# PSMG2 (Proteasome assembly chaperone 2) in Sus scrofa

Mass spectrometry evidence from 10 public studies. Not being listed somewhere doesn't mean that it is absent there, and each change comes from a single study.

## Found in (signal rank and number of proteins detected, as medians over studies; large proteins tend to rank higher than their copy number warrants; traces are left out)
  sperm — #820 of 1800 (1 study)
  IPEC-J2 cells (Sus scrofa with Salmonella enterica) — #1100 of 2100 (1 study)
  pancreas — #1900 of 6000 (1 study)
  pancreatic ductal organoids — #2300 of 8300 (1 study)
  pituitary gland — #2300 of 6400 (1 study)
  IPEC-J2 cells — #1300 of 2000 (1 study)
  skeletal muscle — #1700 of 3000 (1 study)
  duodenum — #1900 of 3500 (1 study)
  liver — #2600 of 5600 (1 study)
  lung — #3100 of 6100 (1 study)
  anterior pituitary cells — #3900 of 6400 (1 study)